**Danio rerio sec24c, Protein transport protein Sec24C [A0A0R4IMX2]**

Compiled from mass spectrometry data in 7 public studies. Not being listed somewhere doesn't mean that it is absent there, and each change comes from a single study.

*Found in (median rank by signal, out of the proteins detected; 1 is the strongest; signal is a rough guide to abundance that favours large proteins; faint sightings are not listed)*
  embryo [no. 890 of 2700 (2 studies, 730 to 1000)]
  liver [no. 1400 of 5200 (1 study)]
  larval trunk [no. 1900 of 5700 (1 study)]
  PAC2 cells [no. 2100 of 6400 (1 study)]
  atrium [no. 2000 of 5300 (1 study)]
  ventricle [no. 1900 of 5000 (1 study)]
  sperm [no. 2000 of 4700 (1 study)]